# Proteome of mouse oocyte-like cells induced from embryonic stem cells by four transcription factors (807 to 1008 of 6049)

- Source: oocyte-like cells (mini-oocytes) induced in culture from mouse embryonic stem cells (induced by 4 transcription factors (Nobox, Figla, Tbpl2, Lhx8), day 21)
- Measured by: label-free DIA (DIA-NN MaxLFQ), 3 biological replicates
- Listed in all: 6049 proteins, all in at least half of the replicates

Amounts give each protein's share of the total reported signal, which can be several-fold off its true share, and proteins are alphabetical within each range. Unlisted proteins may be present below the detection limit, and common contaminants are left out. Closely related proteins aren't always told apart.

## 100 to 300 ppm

| symbol | description |
| --- | --- |
| Abcd3 | ATP-binding cassette sub-family D member 3 |
| Abce1 | ATP-binding cassette sub-family E member 1 |
| Abcf1 | ATP-binding cassette sub-family F member 1 |
| Abhd12 | Lysophosphatidylserine lipase ABHD12 |
| Abi2 | Abl interactor 2 |
| Abr | Active breakpoint cluster region-related protein |
| Acbd3 | Golgi resident protein GCP60 |
| Acot8 | Acyl-coenzyme A thioesterase 8 |
| Acp6 | Lysophosphatidic acid phosphatase type 6 |
| Acsf2 | Medium-chain acyl-CoA ligase ACSF2, mitochondrial |
| Actr10 | Actin-related protein 10 |
| Alg13 | UDP-N-acetylglucosamine transferase subunit ALG13 |
| Alyref | THO complex subunit 4 |
| Ankle2 | Ankyrin repeat and LEM domain-containing protein 2 |
| Anxa5 | Annexin A5 |
| Ap2a1 | AP-2 complex subunit alpha-1 |
| Ap2s1 | AP-2 complex subunit sigma |
| Arpc3 | Actin-related protein 2/3 complex subunit 3 |
| Arpp19 | cAMP-regulated phosphoprotein 19 |
| Atp5pd | ATP synthase peripheral stalk subunit d, mitochondrial |
| Atp6v1h | V-type proton ATPase subunit H |
| Bax | BCL2-associated X protein |
| Blvra | Biliverdin reductase A |
| Calcoco1 | Calcium-binding and coiled-coil domain-containing protein 1 |
| Cars2 | Probable cysteine--tRNA ligase, mitochondrial |
| Cbx3 | Chromobox protein homolog 3 |
| Cdc42 | Cell division control protein 42 homolog |
| Clpx | ATP-dependent clpX-like chaperone, mitochondrial |
| Cnpy2 | Protein canopy homolog 2 |
| Copb2 | Coatomer subunit beta' |
| Cops7a | COP9 signalosome complex subunit 7a |
| Copz1 | Coatomer subunit zeta-1 |
| Cpt2 | Carnitine O-palmitoyltransferase 2, mitochondrial |
| Csad | Cysteine sulfinic acid decarboxylase |
| Csde1 | Cold shock domain-containing protein E1 |
| Cyb5a | Cytochrome b5 |
| Cyfip1 | Cytoplasmic FMR1-interacting protein 1 |
| Dcaf8 | DDB1- and CUL4-associated factor 8 |
| Ddx17 | Probable ATP-dependent RNA helicase DDX17 |
| Ddx39a | ATP-dependent RNA helicase DDX39A |
| Dera | Deoxyribose-phosphate aldolase |
| Dlat | Dihydrolipoyllysine-residue acetyltransferase component of pyruvate dehydrogenase complex, mitochondrial |
| Dnajc11 | DnaJ homolog subfamily C member 11 |
| Dnajc13 | DnaJ heat shock protein family (Hsp40) member C13 |
| Dnajc19 | Mitochondrial import inner membrane translocase subunit TIM14 |
| Dppa3 | Developmental pluripotency-associated protein 3 |
| Dpy30 | Protein dpy-30 homolog |
| Dpysl2 | Dihydropyrimidinase-related protein 2 |
| Drg1 | Developmentally-regulated GTP-binding protein 1 |
| Dync1li1 | Cytoplasmic dynein 1 light intermediate chain 1 |
| Dynlt1 | Dynein light chain Tctex-type 1 |
| Eif1 | Eukaryotic translation initiation factor 1 |
| Eif1b | Eukaryotic translation initiation factor 1b |
| Eif3g | Eukaryotic translation initiation factor 3 subunit G |
| Eif4b | Eukaryotic translation initiation factor 4B |
| Emc1 | ER membrane protein complex subunit 1 |
| Entpd6 | Ectonucleoside triphosphate diphosphohydrolase 6 |
| Erp44 | Endoplasmic reticulum resident protein 44 |
| Ewsr1 | RNA-binding protein EWS |
| Fam3c | Protein FAM3C |
| Fam98a | Protein FAM98A |
| Fasn | Fatty acid synthase |
| Fbp1 | Fructose-1,6-bisphosphatase 1 |
| Fbp2 | Fructose-1,6-bisphosphatase isozyme 2 |
| Fbxw16 | F-box and WD-40 domain protein 16 |
| Fdxr | NADPH:adrenodoxin oxidoreductase, mitochondrial |
| Fis1 | Mitochondrial fission 1 protein |
| Fmr1 | Fragile X messenger ribonucleoprotein 1 |
| Galk1 | Galactokinase |
| Gars1 | Glycine--tRNA ligase |
| Gfer | FAD-linked sulfhydryl oxidase ALR |
| Glg1 | Golgi apparatus protein 1 |
| Glrx3 | Glutaredoxin-3 |
| Gnai2 | Guanine nucleotide-binding protein G(i) subunit alpha-2 |
| Golga4 | Golgin subfamily A member 4 |
| Golga7 | Golgin subfamily A member 7 |
| Gripap1 | GRIP1-associated protein 1 |
| Gsn | Gelsolin |
| Gspt2 | Eukaryotic peptide chain release factor GTP-binding subunit ERF3B |
| Guk1 | Guanylate kinase |
| Gys1 | Glycogen [starch] synthase, muscle |
| H2-K1 | H-2 class I histocompatibility antigen, K-B alpha chain |
| Hbs1l | HBS1-like protein |
| Hdlbp | Vigilin |
| Hibch | 3-hydroxyisobutyryl-CoA hydrolase, mitochondrial |
| Hmgb1 | High mobility group box 1 |
| Hscb | Iron-sulfur cluster co-chaperone protein HscB |
| Htatsf1 | 17S U2 SnRNP complex component HTATSF1 |
| Ifit1bl2 | Interferon induced protein with tetratricopeptide repeats 1B like 2 |
| Igf2bp3 | Insulin-like growth factor 2 mRNA-binding protein 3 |
| Ilf2 | Interleukin enhancer-binding factor 2 |
| Itpa | Inosine triphosphate pyrophosphatase |
| Kntc1 | Kinetochore-associated protein 1 |
| Kpnb1 | Importin subunit beta-1 |
| Lactb | Serine beta-lactamase-like protein LACTB, mitochondrial |
| Larp4b | La-related protein 4B |
| Las1l | Ribosomal biogenesis protein LAS1L |
| Lmnb1 | Lamin-B1 |
| Lpin1 | phosphatidate phosphatase |
| Lyplal1 | Lysophospholipase-like protein 1 |
| Mad2l1 | Mitotic spindle assembly checkpoint protein MAD2A |
| Map2k1 | Dual specificity mitogen-activated protein kinase kinase 1 |
| Map3k4 | Mitogen-activated protein kinase kinase kinase 4 |
| Mars1 | Methionine--tRNA ligase, cytoplasmic |
| Mcm3 | DNA replication licensing factor MCM3 |
| Mrps7 | Small ribosomal subunit protein uS7m |
| Mtss1 | Protein MTSS 1 |
| Mttp | Microsomal triglyceride transfer protein large subunit |
| Mtus1 | Microtubule-associated tumor suppressor 1 homolog |
| Myh10 | Myosin-10 |
| Myo10 | Unconventional myosin-X |
| Naa10 | N-alpha-acetyltransferase 10 |
| Naglu | Alpha-N-acetylglucosaminidase |
| Nasp | Nuclear autoantigenic sperm protein |
| Nceh1 | Neutral cholesterol ester hydrolase 1 |
| Ndufa11 | NADH dehydrogenase [ubiquinone] 1 alpha subcomplex subunit 11 |
| Ndufa9 | NADH dehydrogenase [ubiquinone] 1 alpha subcomplex subunit 9, mitochondrial |
| Nfu1 | NFU1 iron-sulfur cluster scaffold homolog, mitochondrial |
| Nherf1 | Na(+)/H(+) exchange regulatory cofactor NHE-RF1 |
| Nlrp2 | NACHT |
| Nme1nme2 | Nucleoside diphosphate kinase |
| Nolc1 | Nucleolar and coiled-body phosphoprotein 1 |
| Nop58 | Nucleolar protein 58 |
| Npl | N-acetylneuraminate lyase |
| Nsdhl | Sterol-4-alpha-carboxylate 3-dehydrogenase, decarboxylating |
| Ogdh | 2-oxoglutarate dehydrogenase complex component E1 |
| Opa1 | Dynamin-like GTPase OPA1, mitochondrial |
| Os9 | Protein OS-9 |
| Oxct1 | Succinyl-CoA:3-ketoacid coenzyme A transferase 1, mitochondrial |
| Pabpc1l | Polyadenylate-binding protein 1-like |
| Pcca | Propionyl-CoA carboxylase alpha chain, mitochondrial |
| Pde6d | Retinal rod rhodopsin-sensitive cGMP 3',5'-cyclic phosphodiesterase subunit delta |
| Pex5 | Peroxisomal targeting signal 1 receptor |
| Pfn2 | Profilin-2 |
| Pgd | 6-phosphogluconate dehydrogenase, decarboxylating |
| Pgs1 | CDP-diacylglycerol--glycerol-3-phosphate 3-phosphatidyltransferase, mitochondrial |
| Phpt1 | 14 kDa phosphohistidine phosphatase |
| Picalm | Phosphatidylinositol-binding clathrin assembly protein |
| Pitpna | Phosphatidylinositol transfer protein alpha isoform |
| Plaa | Phospholipase A-2-activating protein |
| Pls3 | Plastin-3 |
| Pnpla6 | Patatin-like phospholipase domain-containing protein 6 |
| Ppm1g | Protein phosphatase 1G |
| Ppp2r2a | Serine/threonine-protein phosphatase 2A 55 kDa regulatory subunit B alpha isoform |
| Prkar2a | cAMP-dependent protein kinase type II-alpha regulatory subunit |
| Psmd13 | 26S proteasome non-ATPase regulatory subunit 13 |
| Rab18 | Ras-related protein Rab-18 |
| Rab2a | Ras-related protein Rab-2A |
| Rab3gap2 | Rab3 GTPase-activating protein non-catalytic subunit |
| Rab4a | Ras-related protein Rab-4A |
| Rad50 | DNA repair protein RAD50 |
| Rap1b | Ras-related protein Rap-1b |
| Rbm39 | RNA-binding protein 39 |
| Rbmxl2 |  |
| Rfk | Riboflavin kinase |
| Rmdn1 | Regulator of microtubule dynamics protein 1 |
| Rnf114 | E3 ubiquitin-protein ligase RNF114 |
| Rpl9 | Large ribosomal subunit protein uL6 |
| Rps10 | Small ribosomal subunit protein eS10 |
| Rps27 | Small ribosomal subunit protein eS27 |
| Scrn3 | Secernin-3 |
| Sf3a1 | Splicing factor 3A subunit 1 |
| Sf3b1 | Splicing factor 3B subunit 1 |
| Slc30a3 | Probable proton-coupled zinc antiporter SLC30A3 |
| Slc35a4 |  |
| Smap2 | Stromal membrane-associated protein 2 |
| Smarca2 | SWI/SNF-related matrix-associated actin-dependent regulator of chromatin subfamily A member 2 |
| Smarce1 | SWI/SNF-related matrix-associated actin-dependent regulator of chromatin subfamily E member 1 |
| Snap23 | Synaptosomal-associated protein 23 |
| Snrnp200 | U5 small nuclear ribonucleoprotein 200 kDa helicase |
| Snrpa1 | U2 small nuclear ribonucleoprotein A' |
| Snx1 | Sorting nexin-1 |
| Sod2 | Superoxide dismutase [Mn], mitochondrial |
| Srp54 | Signal recognition particle subunit SRP54 |
| Srsf1 | Serine/arginine-rich splicing factor 1 |
| Srsf7 | Serine/arginine-rich splicing factor 7 |
| Ssrp1 | FACT complex subunit SSRP1 |
| Stambp | STAM-binding protein |
| Stom | Stomatin |
| Stub1 | E3 ubiquitin-protein ligase CHIP |
| Stx7 | Syntaxin-7 |
| Supt5h | Transcription elongation factor SPT5 |
| Tars1 | Threonine--tRNA ligase 1, cytoplasmic |
| Tbk1 | Serine/threonine-protein kinase TBK1 |
| Timm9 | Mitochondrial import inner membrane translocase subunit Tim9 |
| Tjp1 | Tight junction protein 1 |
| Tm7sf3 | Transmembrane 7 superfamily member 3 |
| Tnks1bp1 | 182 kDa tankyrase-1-binding protein |
| Tpr | Nucleoprotein TPR |
| Trappc11 | Trafficking protein particle complex subunit 11 |
| Trip12 | E3 ubiquitin-protein ligase TRIP12 |
| Tsn | Translin |
| Ufl1 | E3 UFM1-protein ligase 1 |
| Uqcrb | Cytochrome b-c1 complex subunit 7 |
| Uqcrc2 | Cytochrome b-c1 complex subunit 2, mitochondrial |
| Urod | Uroporphyrinogen decarboxylase |
| Vars1 | Valine--tRNA ligase |
| Vps25 | Vacuolar protein-sorting-associated protein 25 |
| Xrcc6 | X-ray repair cross-complementing protein 6 |
| Zfand6 | AN1-type zinc finger protein 6 |
| Zp1 | Zona pellucida sperm-binding protein 1 |
| Zzef1 | Zinc finger, ZZ-type with EF hand domain 1 |